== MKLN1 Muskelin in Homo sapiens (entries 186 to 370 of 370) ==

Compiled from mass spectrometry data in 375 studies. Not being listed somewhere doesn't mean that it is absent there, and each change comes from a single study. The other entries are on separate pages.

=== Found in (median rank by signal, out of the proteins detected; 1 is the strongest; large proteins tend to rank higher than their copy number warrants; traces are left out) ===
  SK-MEL-2 cells — no. 4600 of 8000 (1 study)
  intestinal organoid monolayers (Homo sapiens with microbial community) — no. 4100 of 6300 (1 study)
  COR-L24 cells — no. 4700 of 8500 (1 study)
  foreskin fibroblasts — no. 4400 of 7200 (1 study)
  A549-hACE2 cells — no. 4200 of 6700 (1 study)
  A549-hACE2 cells (Homo sapiens with Severe acute respiratory syndrome coronavirus 2) — no. 4200 of 6700 (1 study)
  MEG-01 cells — no. 4400 of 7400 (1 study)
  HMC3 cells — no. 4700 of 8100 (2 studies, 4200 to 5100)
  SW1990 cells — no. 4300 of 7000 (1 study)
  HEL92.1.7 cells — no. 4000 of 5800 (1 study)
  LPS141 cells — no. 4700 of 8200 (1 study)
  SaOS-2 cells — no. 4400 of 7000 (1 study)
  HepG2 cells — no. 4700 of 8000 (8 studies, middle half 4200 to 5200)
  EGI-1 cells — no. 4000 of 5800 (1 study)
  OCI-AML2 cells — no. 4100 of 6100 (1 study)
  AsPC-1 cells — no. 4300 of 6700 (1 study)
  giant cell tumor of bone cells — no. 4400 of 7000 (1 study)
  MRC-5 cells (Homo sapiens with Simian adenovirus Y25 with Severe acute respiratory syndrome coronavirus 2) — no. 4100 of 5900 (1 study)
  glioblastoma cells — no. 4900 of 8700 (2 studies, 4200 to 5700)
  SW1463 cells — no. 4900 of 8600 (1 study)
  ML-2 cells — no. 4000 of 5800 (1 study)
  SEM cells — no. 4800 of 8100 (1 study)
  lentoid bodies — no. 5000 of 8700 (1 study)
  dermal microvascular endothelial cells — no. 4400 of 6700 (2 studies, 4300 to 4400)
  NB4 cells — no. 4100 of 6000 (1 study)
  1BR3-hTERT cells — no. 4600 of 7400 (1 study)
  cerebral organoids — no. 4700 of 7500 (3 studies, 3700 to 4900)
  osteosarcoma cells — no. 4600 of 7100 (1 study)
  SK-N-BE(2) cells — no. 4500 of 6800 (2 studies, 4000 to 4900)
  HPAC cells — no. 4300 of 6100 (1 study)
  CD8+ CAR-T cells — no. 4400 of 6400 (1 study)
  U1 cells (Homo sapiens with Human immunodeficiency virus 1) — no. 4400 of 6400 (1 study)
  Ramos cells — no. 4500 of 6700 (2 studies, 4300 to 4700)
  hESC-derived organoids — no. 4700 of 7200 (1 study)
  sperm — no. 4600 of 6800 (2 studies, 3300 to 5900)
  LP-1 cells — no. 5100 of 8100 (1 study)
  umbilical vein endothelial cells — no. 4600 of 6700 (1 study)
  induced neurons — no. 5100 of 8000 (2 studies, 4200 to 6000)
  KM12 cells — no. 4700 of 6700 (1 study)
  neural progenitor cells — no. 5000 of 7500 (2 studies, 4800 to 5200)
  mesenchymal stem cells — no. 4800 of 6800 (1 study)
  MV4-11 cells — no. 5000 of 7400 (3 studies, 4100 to 5100)
  cholangiocytes — no. 5000 of 7500 (1 study)
  22Rv1 cells — no. 5000 of 7300 (1 study)
  prostate cancer organoids — no. 4900 of 7100 (1 study)
  iPSC-derived cardiomyocytes — no. 6100 of 11000 (1 study)
  A-498 cells — no. 5000 of 7400 (1 study)
  PC-3 cells — no. 5100 of 7600 (3 studies, 3600 to 5200)
  Merkel cell carcinoma xenograft tumor (Homo sapiens with Mus musculus) — no. 6100 of 11000 (1 study)
  NCI-H660 cells — no. 5700 of 9500 (1 study)
  cultured cancer cells — no. 5400 of 8300 (1 study)
  prefrontal cortex — no. 5500 of 8500 (1 study)
  PSN1 cells — no. 5800 of 8900 (1 study)
  A549 cells (Homo sapiens with Influenza A virus) — no. 5700 of 8600 (1 study)
  ovarian tumor — no. 5900 of 8900 (1 study)
  MAST109 cells — no. 5800 of 8700 (1 study)
  Mast97 cells — no. 5900 of 8700 (1 study)

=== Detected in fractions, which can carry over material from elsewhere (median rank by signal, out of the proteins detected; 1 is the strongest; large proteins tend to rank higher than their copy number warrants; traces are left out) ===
  neuroblastoma xenograft, plasma membrane — no. 670 of 4500 (1 study)
  fibroblasts, cytosol — no. 960 of 6100 (1 study)
  fibroblasts, cytosol (Homo sapiens with Murine respirovirus) — no. 960 of 5900 (1 study)
  fibroblasts, nucleus — no. 1600 of 6600 (1 study)
  fibroblasts, nucleus (Homo sapiens with Murine respirovirus) — no. 1600 of 6600 (1 study)

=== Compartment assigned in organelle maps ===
  cytosol — U2OS cells, NCI-H1975 cells, NCI-H727 cells, iNeurons

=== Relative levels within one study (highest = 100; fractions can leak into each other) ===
  HCC38 cells 100, BT-20 cells 59, CAL-51 cells 56, MDA-MB-157 cells 56, down to MCF7 cells 34
  RKO cells 100, induced pluripotent stem cells 69, HT-29 cells 55
  skull 100, vertebra 71, pelvis 47
  HuH-6 cells 100, Huh7 cells 98, PH5CH hepatocytes 89, HLE cells 82, down to SNU-182 cells 33
  A431 cells 100, NCI-H1975 cells 97, SK-MEL-147 cells 96, BLM cells 89, down to MCF7 cells 41
  MIA PaCa-2 cells 100, PANC-1 cells 99, Panc 10.05 cells 39, AsPC-1 cells 33, down to HPAC cells 32
  Huh-6 cells 100, Huh7 cells 99, PH5CH cells 89, HLE cells 82, down to SNU-182 cells 33
  fractions of neural stem cells: cytosol 100, whole 75, nucleus 31
  fractions of HEK293T cells: REEP5-positive ER membrane vesicles 100, microsomes 72, whole 49

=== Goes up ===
  22Rv1 prostate cancer cells vs benign RWPE-1 cells, both in MEM [human 22Rv1 prostate cancer cells vs human RWPE-1 benign prostate epithelial cells]: 2x (n=3)
  EBV infection (2 days) vs uninfected [primary B cells isolated from human peripheral blood and cultured]: 2.5x (n=3)
  EBV infection (4 days) vs uninfected [primary B cells isolated from human peripheral blood and cultured]: 2.1x (n=3)
  EBV infection (7 days) vs uninfected [primary B cells isolated from human peripheral blood and cultured]: 1.8x (n=3)
  EBV infection (14 days) vs uninfected [primary B cells isolated from human peripheral blood and cultured]: 1.8x (n=3)
  EBV infection (28 days) vs uninfected [primary B cells isolated from human peripheral blood and cultured]: 1.7x (n=3)
  TNFa-mix vs untreated [human Caco-2 cells]: 1.7x (n=6)
  L444P GCase overexpression vs empty vector [human Flp-In T-REx HEK293 cells inducibly expressing V5-FLAG-tagged GCase or empty vector]: 1.3x (n=2)
  MG132 vs DMSO in complete medium [human HEK293T cells]: quantified only in MG132 complete (n=4)
  MG132 vs DMSO in cysteine-free medium [human HEK293T cells]: quantified only in MG132 cys-free (n=4)
  HCMV infection (72 h) vs mock, in wild-type cells [human HFF-1 foreskin fibroblasts]: 1.6x (n=4)
  MG132 (from 2 h after infection) vs no MG132, in vaccinia virus infection at 12 h [human HFFF-TERT fibroblasts]: 1.6x (n=3)
  stimulation (anti-CD3/CD28, IL-12, IL-18, 18 h) vs IL-2 only [IL-2 expanded human MAIT cells isolated from blood and cultured]: 1.9x (n=4)
  PC3 prostate cancer cells vs benign RWPE-1 cells, both in MEM [human PC3 prostate cancer cells vs human RWPE-1 benign prostate epithelial cells]: 1.8x (n=3)
  12 h after enzymatic dissociation vs undissociated monolayer [human induced pluripotent stem cell-derived retinal pigment epithelium monolayers]: 2.3x (n=3)
  48 h after enzymatic dissociation vs undissociated monolayer [human induced pluripotent stem cell-derived retinal pigment epithelium monolayers]: 1.5x (n=3)
  heterozygous USP7 knockout vs wild type, differentiated [human SH-SY5Y neuroblastoma cells]: 3.4x (n=3)
  TBXT-inhibiting DARPin D4 vs control DARPin E3_5, both with non-targeting sgRNA [human UM-Chor1 chordoma cells expressing Cas9]: 1.5x (n=3)

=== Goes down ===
  6 Gy irradiation (48 h) vs untreated, in PBRM1 knockout cells [human 1BR3-hTERT immortalized fibroblasts]: 2.2x (n=2)
  gefitinib (48 h) vs untreated, both with control siRNA [human A431 epidermoid carcinoma cells]: 1.3x (n=3)
  dexamethasone (1 µM, 48 h) vs untreated [human A549 lung adenocarcinoma cells]: 3.6x (n=4)
  triple-negative breast tumor vs matched adjacent non-tumor tissue [surgically resected breast tissue from patients with triple-negative breast cancer]: 3.2x (n=9)
  cortical organoids (IDMA medium) vs undifferentiated iPSCs [10-week cortical organoids differentiated from human induced pluripotent stem cells vs human induced pluripotent stem cells (UCLiOO017-A-1 line)]: 9.3x (n=3)
  everolimus vs DMSO [CT5-3hTERT cancer-associated fibroblast spheroids]: 1.6x (n=3)
  Torin vs DMSO [cultured human cells (FamC set)]: 1.7x (n=4)
  Torin vs DMSO [cultured human cells (FamB set)]: 1.4x (n=4)
  embryoid body differentiation vs undifferentiated stem cells [embryoid bodies differentiated from human H9 embryonic stem cells vs human H9 embryonic stem cells]: 1.4x (n=3)
  embryoid body differentiation vs undifferentiated stem cells [embryoid bodies differentiated from human HS980 embryonic stem cells vs human HS980 embryonic stem cells]: 1.3x (n=3)
  doxycycline-induced EWSR1-FLI1 knockdown vs untreated [human EW-1 Ewing sarcoma cells with doxycycline-inducible EWSR1-FLI1 shRNA]: 1.8x (n=3)
  HSV-1 infection 48 h vs 0 h [human gingival fibroblasts cultured in vitro]: 1.5x (n=3)
  TGFB1 (10 ng/mL, 48 h) vs untreated [human HCCLM3 hepatocellular carcinoma cells]: 1.7x (n=3)
  auxin-induced UPF1 depletion (18 h) vs DMSO [human HCT116 cells with auxin-inducible degron-tagged UPF1]: 1.5x (n=5)
  MRPS27 knockout vs wild type [human HEK293 cells]: quantified only in wild-type (n=4)
  Orf9b expression vs mock, in TOM70 knockdown cells [human HEK293 cells grown on glucose medium]: quantified only in TOM70 KD mock (n=4)
  hypoxia (1% O2, 1 week) vs normoxia (21% O2) [human HEK293 wild-type cells]: 2.1x (n=3)
  DMAC1 knockout vs wild type [human HEK293T cells]: 1.8x (n=3)
  MVA infection (18 h) vs mock-infected [human HFFF-TERT telomerase-immortalised foreskin fibroblasts]: 1.4x (n=2)
  Torin2 (24 h) vs DMSO [human HMC3 microglial cells]: 2.9x (n=3)
  PHD2 and GSTP1 double knockout vs control [human HT29 colorectal cancer cells]: 1.6x (n=3)
  Zika virus infection vs mock, in empty-vector control cells [human Huh7.5 hepatoma cells transduced with lentivirus]: 3.6x (n=4)
  DMAG-17 (3 days) vs untreated [proliferative early-passage human IMR90 lung fibroblasts]: 1.7x (n=3)
  serum starvation (0.01% FBS, 1 day) vs complete medium [proliferative early-passage human IMR90 lung fibroblasts]: 1.7x (n=3)
  hydrogen peroxide (2 h, lysed 24 h later) vs untreated [proliferative early-passage human IMR90 lung fibroblasts]: 1.5x (n=3)
  induced hepatocytes vs iPSCs, both control [induced hepatocytes differentiated from human iPSCs in culture vs human induced pluripotent stem cells]: 1.6x (n=5)
  Ngn2-induced neurons (18 days) vs hiPSCs [human hiPSC-derived Ngn2-induced neurons vs human hiPSCs]: 3.3x (n=2)
  day 4 vs day 0 of neuronal differentiation [H9 human embryonic stem cells differentiating into induced neurons by NGN2 induction]: 1.6x (n=2)
  day 6 vs day 0 of neuronal differentiation [H9 human embryonic stem cells differentiating into induced neurons by NGN2 induction]: 1.7x (n=2)
  day 8 vs day 0 of neuronal differentiation [H9 human embryonic stem cells differentiating into induced neurons by NGN2 induction]: 1.7x (n=2)
  day 10 vs day 0 of neuronal differentiation [H9 human embryonic stem cells differentiating into induced neurons by NGN2 induction]: 1.9x (n=2)
  day 12 vs day 0 of neuronal differentiation [H9 human embryonic stem cells differentiating into induced neurons by NGN2 induction]: 1.9x (n=2)
  day 7 of neuronal induction vs undifferentiated iPSCs [human iPSC-derived cells carrying doxycycline-inducible NGN2, cultured feeder-free]: 3.6x (n=3)
  day 14 of neuronal induction vs undifferentiated iPSCs [human iPSC-derived cells carrying doxycycline-inducible NGN2, cultured feeder-free]: 3x (n=3)
  day 17 of differentiation vs day 0 [human induced pluripotent stem cells differentiated into keratinocytes in culture]: 1.7x (n=5)
  day 7 of neuronal differentiation vs undifferentiated iPSCs [human KOLF2.1J iPSCs differentiated into neurons in culture]: 3.4x (n=5)
  day 10 of neuronal differentiation vs undifferentiated iPSCs [human KOLF2.1J iPSCs differentiated into neurons in culture]: 3.6x (n=5)
  day 14 of neuronal differentiation vs undifferentiated iPSCs [human KOLF2.1J iPSCs differentiated into neurons in culture]: 6x (n=5)
  day 21 of neuronal differentiation vs undifferentiated iPSCs [human KOLF2.1J iPSCs differentiated into neurons in culture]: 4.6x (n=5)
  day 28 of neuronal differentiation vs undifferentiated iPSCs [human KOLF2.1J iPSCs differentiated into neurons in culture]: 5.2x (n=5)
  day 5 vs day 0 of doxycycline-induced NGN3 differentiation [human NGN3-inducible iPSC-derived neurons (NGN3m line) differentiated in culture]: 2.5x (n=3)
  day 5 vs day 3 of doxycycline-induced NGN3 differentiation [human NGN3-inducible iPSC-derived neurons (NGN3m line) differentiated in culture]: 1.8x (n=3)
  day 4 of differentiation vs day 0 iPSCs [human Ff-I01 iPSCs differentiated into hepatocyte-like cells in 2D culture]: 1.4x (n=2)
  day 7 of differentiation vs day 0 iPSCs [human Ff-I01 iPSCs differentiated into hepatocyte-like cells in 2D culture]: 1.6x (n=3)
  day 9 of differentiation vs day 0 iPSCs [human Ff-I01 iPSCs differentiated into hepatocyte-like cells in 2D culture]: 1.5x (n=3)
  day 11 of differentiation vs day 0 iPSCs [human Ff-I01 iPSCs differentiated into hepatocyte-like cells in 2D culture]: 1.5x (n=3); this study has 3 more such comparisons
  PMA vs untreated, in SNORD127-inactivated cells [human K562 cells with SNORD127 gene inactivated]: 1.7x (n=3)
  PMA vs untreated, in SNORD98-inactivated cells [human K562 cells with SNORD98 gene inactivated]: 1.6x (n=4)
  differentiation day 1 (24 h) vs proliferating myoblasts (day -1) [immortalized human KM155C25 skeletal muscle satellite cells]: 1.7x (n=3)
  differentiation day 2 (48 h) vs proliferating myoblasts (day -1) [immortalized human KM155C25 skeletal muscle satellite cells]: 1.4x (n=3)
  differentiation day 3 (72 h) vs proliferating myoblasts (day -1) [immortalized human KM155C25 skeletal muscle satellite cells]: 1.3x (n=3)
  differentiation day 4 (96 h) vs proliferating myoblasts (day -1) [immortalized human KM155C25 skeletal muscle satellite cells]: 1.4x (n=3)
  compound T (48 h) vs DMSO [human LNCaP cells]: 2.3x (n=3)
  long-term estrogen-deprived (LTED) cells in their own estrogen-free medium vs parental cells in normal medium [human MCF7 breast cancer cells]: 1.9x (n=3)
  long-term estrogen deprivation vs parental regular medium [human MCF7 breast cancer cells]: 1.9x (n=3)
  palbociclib (7 days) vs DMSO, in serum-containing medium [human MDA-MB-231 breast cancer cells]: 1.6x (n=2)
  palbociclib (7 days) vs DMSO, serum-free medium for the last 24 h [human MDA-MB-231 breast cancer cells]: 1.3x (n=3)
  doxycycline-induced EWSR1-FLI1 knockdown vs untreated [human MHH-ES-1 Ewing sarcoma cells with doxycycline-inducible EWSR1-FLI1 shRNA]: 2x (n=3)
  JPH203 vs untreated [human MIA PaCa-2 pancreatic cancer cells]: 1.3x (n=3)
  100 nM crenolanib vs DMSO control [human MOLM-14 acute myeloid leukemia cells]: 1.9x (n=3)
  crenolanib plus HPI-1 combination vs DMSO control [human MOLM-14 acute myeloid leukemia cells]: 2x (n=3)
  ALKAL2 with lorlatinib vs ALKAL2 alone, 24 h [human NB1 neuroblastoma cells]: 1.5x (n=2)
  IFN-γ (48 h) vs no IFN-γ, both with negative control siRNA [human NCI-H1944 lung adenocarcinoma cells]: 1.4x (n=3)
  IFN-γ (48 h) vs no IFN-γ, both with PTP4A1 siRNA [human NCI-H1944 lung adenocarcinoma cells]: 1.3x (n=3)
  compound T (48 h) vs DMSO [human PC3 cells]: 2.7x (n=3)
  interleukin-6 plus diclofenac vs interleukin-6 alone (6 h) [primary human hepatocytes in culture]: 2.9x (n=3)
  day 3 vs day 0 of neuronal induction, 2D culture [human ReNcell neural stem cells differentiated into neurons]: 1.6x (n=2)
  day 8 vs day 0 of neuronal induction, 2D culture [human ReNcell neural stem cells differentiated into neurons]: 1.6x (n=2)
  10 µM TBBPA vs DMSO (8 days) [in vitro differentiated human SGBS adipocytes]: 1.6x (n=4)
  differentiation for 10 days vs undifferentiated, wild type [human SH-SY5Y neuroblastoma cells]: 1.8x (n=3)
  hypoxia vs normoxia, both at pH 6.4 [human SW1222 colorectal cancer cells]: 1.5x (n=3)
  SW620 vs SW480 cells [human SW620 colorectal adenocarcinoma cells vs human SW480 colorectal adenocarcinoma cells]: 1.4x (n=3)
  heat-inactivated MVA (12 h) vs mock-infected (12 h) [PMA-differentiated human THP-1 macrophages]: 1.3x (n=2)
  aging vs control [human WI-38 fibroblast cells]: 2.1x

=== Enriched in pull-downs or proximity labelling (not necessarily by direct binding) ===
  IL-12alpha co-IP vs empty vector, both UV-irradiated [co-immunoprecipitates from transfected human cells]: 110x (n=3)
  IL-23alpha co-IP vs empty vector, both UV-irradiated [co-immunoprecipitates from transfected human cells]: 5.5x (n=3)
  3xFLAG-UBE2H WT pull-down vs mock [anti-FLAG pull-downs from human HEK293 cells]: 43x (n=3)
  YAP1 antibody IP in parental cells vs YAP1 antibody IP in YAP1 knockout cells [endogenous immunopurifications from human HEK293A cells]: 2.5x (n=3)
  ubiquitin pull-down vs empty beads [Strep-Tactin pull-downs from human HEK293T cell lysate]: 2100x (n=3)
  Strep-tagged ubiquitin pull-down vs empty beads [Strep-Tactin pull-downs from human HEK293T whole cell extract]: 54x (n=3)
  LCA5 pull-down vs RAF1 control pull-down, in Cas9 control cells [Strep/FLAG-tag pull-downs from human HEK293T cells]: 95x (n=4)
  LCA5 pull-down vs RAF1 control pull-down, in TTC30B knockout cells [Strep/FLAG-tag pull-downs from human HEK293T cells]: 230x (n=4)
  LCA5 pull-down vs RAF1 control pull-down, in TTC30A/B double knockout cells [Strep/FLAG-tag pull-downs from human HEK293T cells]: 170x (n=4)
  HA-FBXO31(ΔF-box, D334N) pull-down vs no-bait control, untreated cells [anti-HA pull-downs from FBXO31-knockout human HEK293T cells expressing HA-FBXO31(ΔF-box, D334N) vs FBXO31-knockout human HEK293T cells without HA-tagged bait, anti-HA pull-downs]: quantified only in D334N IP (n=3)
  VPS72 antibody IP vs GFP antibody IP [native mononucleosome chromatin immunoprecipitates from human HEK293T cells]: quantified only in VPS72 IP (n=2)
  CDK11 pull-down vs rabbit IgG, DMSO-treated cells [pull-downs from nuclear and chromatin lysates of human THP-1 cells]: quantified only in CDK11 DMSO (n=3)

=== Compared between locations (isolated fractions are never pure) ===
  microsomes vs cell lysate [human HEK293T cells expressing cleavable epitope-tagged REEP5]: 1.3x higher (n=3)
  HepG2 cells vs PH5CH hepatocytes [Homo sapiens]: 1.7x lower (n=3)
  hiPS cells vs HEK293 cells, both carrying inducible KRAB-dCas9 [Homo sapiens]: 4.4x lower (n=3)
  nucleus vs whole cell input [human neural stem cells]: 2.4x lower (n=4)
  nucleus vs cytosol [human neural stem cells]: 3.2x lower (n=4)
  RKO cells vs iPSCs [Homo sapiens]: 1.4x higher (n=3)
  skull vs pelvis [Homo sapiens]: 2.1x higher (n=15)

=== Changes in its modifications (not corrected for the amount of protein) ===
  K319 acetylation (Q9UL63): HDAC3 knockout with catalytically inactive HDAC3 vs wild type [human HAP1 cells]: 1.4x lower (n=3)
  K78 acetylation (Q9UL63): HDAC3 knockout with catalytically inactive HDAC3 vs wild type [human HAP1 cells]: 1.6x lower (n=3)